PF3D7_1421500 (Mitochondrial import inner membrane translocase subunit) in Plasmodium falciparum

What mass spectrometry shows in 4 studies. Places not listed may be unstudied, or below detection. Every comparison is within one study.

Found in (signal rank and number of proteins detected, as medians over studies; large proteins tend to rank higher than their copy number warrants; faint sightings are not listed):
asexual blood stage (Plasmodium falciparum with Homo sapiens) | #1500 of 5900 (1 study)
cultured cells | #1700 of 3800 (2 studies, 1500 to 1900)
stage V gametocytes | #1600 of 2300 (1 study)
gametocytes | #2600 of 4300 (1 study)